# SAOUHSC_02779 – DUF1413 domain-containing protein, Staphylococcus aureus

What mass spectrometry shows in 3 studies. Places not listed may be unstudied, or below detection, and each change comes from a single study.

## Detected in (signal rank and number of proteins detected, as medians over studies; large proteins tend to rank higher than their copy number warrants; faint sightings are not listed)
* cultured cells; #810 of 1500 (2 studies, 680 to 950)

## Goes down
* Staphylococcus aureus USA300 JE2 strains grown in Mueller-Hinton broth | monensin-resistant mutant 2 vs susceptible parent strain | 2.1× (n=2)
* Staphylococcus aureus USA300 JE2 strains grown in Mueller-Hinton broth | monensin-resistant mutant 4 vs susceptible parent strain | 2.3× (n=2)